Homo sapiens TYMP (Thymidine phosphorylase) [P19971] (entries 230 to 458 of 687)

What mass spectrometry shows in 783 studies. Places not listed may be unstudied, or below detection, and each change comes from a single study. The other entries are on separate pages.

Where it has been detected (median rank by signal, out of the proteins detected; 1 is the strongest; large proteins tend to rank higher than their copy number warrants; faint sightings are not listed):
  amnion — rank 880 of 2100 (1 study)
  wound fluid — rank 530 of 750 (1 study)
  dental pulp — rank 570 of 870 (1 study)
  temporal artery — rank 1300 of 4200 (1 study)
  lentoid bodies — rank 1800 of 8700 (1 study)
  thrombus — rank 820 of 1800 (2 studies, 580 to 1100)
  T cells — rank 1200 of 3700 (5 studies, 630 to 2600)
  left atrium — rank 1500 of 5300 (1 study)
  brown adipocytes — rank 1100 of 3100 (1 study)
  AML cells — rank 1600 of 6000 (3 studies, 570 to 1700)
  leukemic stem/progenitor cells — rank 1800 of 7800 (1 study)
  CD4+CCR6+ T cells — rank 1500 of 5000 (1 study)
  naive B cells — rank 1200 of 3300 (2 studies, 880 to 1500)
  NP/inner annulus fibrosus — rank 660 of 990 (1 study)
  urothelial tumor cells — rank 1300 of 3700 (1 study)
  CD8+ T cell clones — rank 1100 of 2800 (1 study)
  left ventricle myocardium — rank 1100 of 2700 (2 studies, 730 to 1500)
  HaCaT cells — rank 1700 of 6600 (5 studies, 1100 to 4100)
  ileal surface epithelium — rank 700 of 1100 (1 study)
  right atrium — rank 1600 of 5200 (2 studies, 1400 to 1700)
  THP-1 cells — rank 1500 of 4600 (18 studies, middle half 600 to 2300)
  low-density neutrophils — rank 1200 of 3200 (1 study)
  myospheres — rank 1100 of 2500 (1 study)
  soleus muscle — rank 1500 of 4700 (2 studies, 750 to 2200)
  lung airway cells — rank 840 of 1500 (1 study)
  dermal fibroblasts — rank 1600 of 5300 (8 studies, middle half 1300 to 2100)
  OCI-AML2 cells — rank 1600 of 5200 (2 studies, 790 to 2400)
  placenta — rank 880 of 1600 (3 studies, 600 to 1100)
  HGEK-16 gingival keratinocytes (Homo sapiens with Aggregatibacter aphrophilus) — rank 1300 of 3300 (1 study)
  skeletal muscle myotubes — rank 1300 of 3400 (2 studies, 1200 to 1400)
  CD8+ T cells — rank 1100 of 2500 (2 studies)
  patient-derived tumoroids — rank 1800 of 6600 (1 study)
  adrenal gland — rank 1800 of 6300 (3 studies, 1100 to 2600)
  HGEK-16 gingival keratinocytes (Homo sapiens with Aggregatibacter aphrophilus with Aggregatibacter actinomycetemcomitans) — rank 1300 of 3300 (1 study)
  pelvis — rank 1700 of 5400 (1 study)
  vertebra — rank 1700 of 5700 (1 study)
  amniotic fluid — rank 950 of 1700 (2 studies, 860 to 1000)
  acute myeloid leukemia cells — rank 1500 of 4300 (1 study)
  placental villi — rank 1300 of 3200 (1 study)
  left ventricle — rank 1600 of 5000 (5 studies, 1500 to 2900)
  HFF-1 cells (Homo sapiens with Human betaherpesvirus 5) — rank 1700 of 5100 (1 study)
  BT-549 cells — rank 1800 of 5900 (4 studies, 1600 to 5200)
  PSN1 cells — rank 2200 of 8900 (1 study)
  intervertebral disc — rank 870 of 1400 (1 study)
  DU145 cells — rank 1800 of 6200 (2 studies, 920 to 2800)
  pancreas — rank 1600 of 4500 (5 studies, 660 to 1700)
  peripheral blood AML blasts — rank 1800 of 5500 (1 study)
  VL-17A cells — rank 1900 of 6100 (1 study)
  urothelial cells (Homo sapiens with BK polyomavirus) — rank 2100 of 7500 (1 study)
  CD8+ CAR-T cells — rank 1900 of 6400 (1 study)
  urothelial cells — rank 2100 of 7500 (1 study)
  placental villi (Homo sapiens with Zika virus) — rank 1400 of 3200 (1 study)
  N/TERT keratinocytes — rank 1600 of 4700 (1 study)
  craniopharyngioma — rank 1400 of 3600 (1 study)
  paraganglioma — rank 1400 of 3500 (1 study)
  Panc-1 cells — rank 1900 of 5900 (7 studies, 1400 to 2700)
  kidney tubules — rank 1700 of 5000 (1 study)
  KYSE-270 cells — rank 2200 of 8300 (1 study)
  HepaRG cells — rank 1100 of 2200 (3 studies, 830 to 1100)
  umbilical vein endothelial cells — rank 1900 of 5900 (2 studies, 640 to 3100)
  HGEK-16 gingival keratinocytes — rank 1400 of 3100 (1 study)
  endometrium — rank 1600 of 4000 (1 study)
  pancreatic cancer cells — rank 2000 of 6300 (1 study)
  liver sinusoidal endothelial cells — rank 2100 of 6800 (1 study)
  NCI-H929 cells — rank 2300 of 8500 (1 study)
  kidney tubular epithelial cells — rank 2400 of 9200 (1 study)
  olfactory neuroepithelial cells — rank 1400 of 2900 (1 study)
  hCMEC/D3 cells — rank 1900 of 5500 (2 studies, 1700 to 2100)
  SCC-25 cells — rank 1500 of 3300 (1 study)
  kidney cortex — rank 1400 of 3100 (3 studies, 140 to 1700)
  Calu-3 cells (Homo sapiens with Severe acute respiratory syndrome coronavirus 2) — rank 2300 of 7500 (2 studies, 1700 to 2800)
  SCC13 cells — rank 1700 of 4400 (1 study)
  MCF10A cells — rank 2000 of 6000 (8 studies, middle half 1500 to 2300)
  iris — rank 1400 of 2800 (1 study)
  prostate cancer cells — rank 2600 of 9600 (1 study)
  myocardium — rank 1400 of 2800 (1 study)
  urothelial tumoroids — rank 1700 of 3800 (1 study)
  kidney tubulointerstitium — rank 2200 of 6800 (1 study)
  olfactory bulb — rank 1400 of 2700 (1 study)
  medulloblastoma — rank 2400 of 7700 (2 studies, 1900 to 2900)
  H1975 cells — rank 1500 of 3000 (1 study)
  granulosa cells — rank 1600 of 3400 (3 studies, 1200 to 1700)
  colon goblet cells — rank 2200 of 6800 (1 study)
  skeletal muscle fibers — rank 1300 of 2300 (6 studies, 820 to 2200)
  HGEK-16 gingival keratinocytes (Homo sapiens with Aggregatibacter actinomycetemcomitans) — rank 1600 of 3300 (1 study)
  SKM-1 cells — rank 2200 of 6000 (1 study)
  bone marrow mesenchymal stromal cells — rank 1900 of 4800 (2 studies, 1300 to 2600)
  blood — rank 1300 of 2200 (2 studies, 450 to 2200)
  vertebra bone marrow — rank 2100 of 5400 (1 study)
  HFFF-TERT fibroblasts (Homo sapiens with Human betaherpesvirus 5) — rank 2500 of 7800 (1 study)
  conventional CD4+ T cells — rank 1500 of 3000 (1 study)
  sperm — rank 2300 of 6800 (2 studies)
  EOL-1 cells — rank 2200 of 5900 (1 study)
  colon organoids — rank 2500 of 7500 (1 study)
  pancreatic islets — rank 2200 of 5800 (2 studies, 1200 to 3100)
  right atrial appendage — rank 1800 of 3900 (1 study)
  SK-HEP-1 cells — rank 1800 of 3600 (1 study)
  NCI-H1568 cells — rank 2500 of 7200 (1 study)
  cultured breast cell line — rank 2400 of 6900 (1 study)
  cholangiocytes — rank 2500 of 7500 (1 study)
  HUVEC-CS cells — rank 2300 of 5900 (1 study)
  CD3+ T cells — rank 1600 of 3100 (1 study)
  interventricular septum — rank 2200 of 5400 (1 study)
  HCT116 cells — rank 2300 of 6000 (24 studies, middle half 1700 to 3400)
  trigeminal ganglion — rank 1400 of 2300 (1 study)
  T47D cells — rank 1900 of 4100 (2 studies, 1100 to 2700)
  CFPAC-1 cells — rank 1500 of 2300 (1 study)
  OCI-Ly1 cells — rank 2800 of 7900 (1 study)
  heart — rank 1700 of 3100 (2 studies, 1200 to 2300)
  exocrine pancreas — rank 2400 of 5800 (2 studies, 2000 to 2800)
  mesenchymal stem cells — rank 2600 of 6900 (2 studies, 2100 to 3100)
  high-grade glioma — rank 1800 of 3500 (2 studies, 1500 to 2200)
  foreskin fibroblasts — rank 2200 of 4900 (2 studies, 1500 to 2900)
  Huh7 cells — rank 2700 of 7300 (4 studies, 870 to 5400)
  limbal epithelial stem cells — rank 2000 of 4100 (1 study)
  olfactory mucosa — rank 1800 of 3300 (1 study)
  WI-38 cells — rank 1600 of 2500 (1 study)
  prostate — rank 1600 of 2500 (3 studies, 1300 to 2900)
  PC-3 cells — rank 2600 of 6600 (6 studies, 1300 to 3100)
  HepAD38 cells — rank 2100 of 4400 (1 study)
  medulloblastoma tumor — rank 3000 of 8300 (1 study)
  skin fibroblasts — rank 2100 of 4300 (8 studies, middle half 1800 to 2400)
  LM3 cells — rank 2400 of 5300 (1 study)
  BJ fibroblasts — rank 1600 of 2500 (1 study)
  AGS cells — rank 2400 of 5300 (3 studies, 2200 to 2700)
  SK-OV-3 cells — rank 1900 of 3400 (2 studies, 1200 to 2600)
  naive T cells — rank 2400 of 5400 (1 study)
  dermal microvascular endothelial cells — rank 2700 of 6700 (2 studies, 2400 to 3000)
  OECM-1 cells — rank 2700 of 6700 (1 study)
  MDA-MB-231 cells — rank 2600 of 6300 (10 studies, middle half 1900 to 3300)
  RKO cells — rank 2600 of 5900 (5 studies, 530 to 3600)
  skull — rank 2200 of 4200 (2 studies, 2000 to 2300)
  SGBS preadipocytes — rank 1700 of 2600 (1 study)
  adrenal medulla — rank 1700 of 2400 (1 study)
  AsPC-1 cells — rank 2500 of 5300 (2 studies, 2400 to 2600)
  peripheral blood leukocytes — rank 2200 of 4100 (1 study)
  HPNE cells — rank 2400 of 4900 (1 study)
  substantia nigra — rank 2400 of 5000 (2 studies, 1600 to 3200)
  SNU-C5 cells (Homo sapiens with Escherichia coli) — rank 3300 of 9100 (1 study)
  prostate tumor orthograft (Homo sapiens with Mus musculus) — rank 1900 of 3000 (1 study)
  MDA-MB-468 cells — rank 2900 of 6700 (3 studies, 2000 to 5000)
  U937 cells — rank 2400 of 4600 (4 studies, 110 to 2600)
  C3A cells — rank 2100 of 3400 (1 study)
  CuFi-5 cells — rank 2200 of 3700 (1 study)
  MDA-MB-231-LM2 cells — rank 2700 of 5600 (1 study)
  A549 cells (Homo sapiens with Influenza A virus) — rank 2700 of 5600 (3 studies, 2400 to 4400)
  colon cancer cells — rank 2800 of 6100 (1 study)
  bone marrow mesenchymal stem cells — rank 2300 of 4000 (3 studies, 940 to 4100)
  HMy2.C1R cells — rank 3200 of 7700 (1 study)
  astrocytes (Homo sapiens with Severe acute respiratory syndrome coronavirus 2) — rank 2700 of 5600 (1 study)
  SCC61 cells — rank 2100 of 3300 (1 study)
  dental pulp stem cells — rank 2400 of 4400 (1 study)
  SNU-C5 cells — rank 3300 of 8000 (1 study)
  A549 cells — rank 3000 of 6700 (14 studies, middle half 2000 to 3500)
  OE33 cells — rank 2200 of 3700 (1 study)
  muscle-tendon tissue — rank 2000 of 3000 (1 study)
  BT-20 cells — rank 2900 of 6000 (2 studies, 2500 to 3300)
  A549 cells (Homo sapiens with Simian adenovirus Y25 with Severe acute respiratory syndrome coronavirus 2) — rank 3000 of 6400 (1 study)
  OCI-AML5 cells — rank 2900 of 5900 (1 study)
  tumor pericytes — rank 2900 of 5600 (1 study)
  astrocytes — rank 2900 of 5600 (1 study)
  BT-474 cells — rank 2900 of 5600 (1 study)
  OVCAR-8 cells — rank 3100 of 6300 (2 studies, 2600 to 3500)
  Huh1 cells — rank 3000 of 5900 (2 studies, 2500 to 3500)
  valve interstitial cells — rank 3400 of 7600 (1 study)
  22Rv1 cells — rank 2800 of 5200 (5 studies, 1200 to 3900)
  brain — rank 2400 of 3900 (2 studies, 1700 to 3200)
  stem cell-derived cardiomyocyte aggregates — rank 2500 of 4000 (1 study)
  HFF-1 cells — rank 3300 of 7200 (2 studies, 3200 to 3500)
  BxPC-3 cells — rank 2300 of 3400 (2 studies)
  bone marrow mesenchymal progenitor cells — rank 2300 of 3500 (1 study)
  lymphoma cell lines — rank 3800 of 9100 (1 study)
  HPAF-II cells — rank 2800 of 4900 (1 study)
  hepatic stellate cells — rank 3200 of 6400 (1 study)
  Hs 578T cells — rank 3000 of 5800 (1 study)
  HFF cells infected with parasites (Toxoplasma gondii with Homo sapiens) — rank 2600 of 4000 (1 study)
  white matter — rank 2500 of 3600 (1 study)
  H4 neuroglioma cells — rank 2400 of 3500 (1 study)
  transplanted colon organoids — rank 2800 of 4700 (1 study)
  astrocytes (Homo sapiens with Human immunodeficiency virus 1 with Severe acute respiratory syndrome coronavirus 2) — rank 3100 of 5600 (1 study)
  SU.86.86 cells — rank 3700 of 7900 (1 study)
  CD34+ bone marrow cells — rank 2600 of 4100 (1 study)
  choroid plexus organoids — rank 3300 of 6300 (1 study)
  HFFF2 cells (Homo sapiens with Human betaherpesvirus 5) — rank 3400 of 6800 (1 study)
  pancreatic duct-like organoids — rank 2700 of 4200 (1 study)
  LM2 cells — rank 3600 of 7100 (1 study)
  H441 cells — rank 3700 of 7700 (2 studies, 3000 to 4400)
  LNCaP AI cells — rank 3500 of 6700 (1 study)
  SiHa cells (Homo sapiens with Human papillomavirus type 16) — rank 2700 of 3900 (1 study)
  AMO-1 cells — rank 3100 of 5300 (1 study)
  SK-MEL-28 cells — rank 4500 of 11000 (1 study)
  HepG2 cells — rank 3800 of 7500 (12 studies, middle half 3300 to 4500)
  brainstem — rank 2800 of 4000 (1 study)
  mammary epithelial and breast cancer cell lines — rank 2900 of 4300 (1 study)
  giant cell tumor of bone cells — rank 3700 of 7000 (1 study)
  TT cells — rank 4000 of 8100 (1 study)
  trophoblast stem cells — rank 3200 of 5200 (2 studies, 2400 to 4100)
  intestinal organoid monolayers (Homo sapiens with microbial community) — rank 3600 of 6300 (1 study)
  LNCaP cells — rank 3700 of 6300 (5 studies, 1300 to 4400)
  fibroblasts — rank 3600 of 6100 (2 studies, 2900 to 4300)
  HFFF2 cells — rank 3800 of 6700 (1 study)
  entorhinal cortex — rank 3400 of 4800 (1 study)
  A549 cells (Homo sapiens with Human adenovirus C serotype 5) — rank 3600 of 5600 (1 study)
  cerebral cortex — rank 3800 of 6100 (2 studies, 3100 to 4500)
  MIA PaCa-2 cells — rank 3400 of 4900 (1 study)
  Ewing sarcoma xenograft tumors (Homo sapiens with Mus musculus) — rank 3600 of 5600 (1 study)
  HaCaT cells (Homo sapiens with Human alphaherpesvirus 1) — rank 4000 of 6600 (1 study)
  SD-1 cells — rank 3700 of 5700 (1 study)
  NCI-H23 cells — rank 3800 of 6100 (2 studies, 2300 to 5400)
  BEAS-2B cells — rank 3600 of 5200 (2 studies, 1800 to 5300)
  CA1 region of hippocampus — rank 3600 of 5300 (1 study)
  PL-21 cells — rank 3800 of 5700 (1 study)
  hippocampus — rank 3700 of 5300 (1 study)
  EGI-1 cells — rank 3900 of 5800 (1 study)
  HEL92.1.7 cells — rank 3900 of 5800 (1 study)
  cancer-associated fibroblasts — rank 4100 of 6400 (1 study)
  low-grade serous ovarian carcinoma cell lines — rank 3800 of 5500 (1 study)
  COR-L24 cells — rank 4700 of 8500 (1 study)
  A431 cells — rank 4600 of 7900 (3 studies, 890 to 5500)
  NCI-H1975 cells — rank 4600 of 7900 (1 study)
  IMR-90 cells — rank 4500 of 7500 (1 study)
  HMC3 cells — rank 4700 of 8200 (1 study)
  HT-29 cells — rank 4900 of 8600 (2 studies, 4200 to 5500)
  cancer cell lines — rank 4300 of 6600 (1 study)
  mesangial cells — rank 4400 of 6800 (1 study)
  osteoblasts — rank 4400 of 7100 (1 study)
  U-87 MG cells — rank 4600 of 7400 (1 study)
  iPSC-derived dopaminergic neurons — rank 5000 of 8800 (1 study)
  MCF-7 cells — rank 4800 of 7800 (1 study)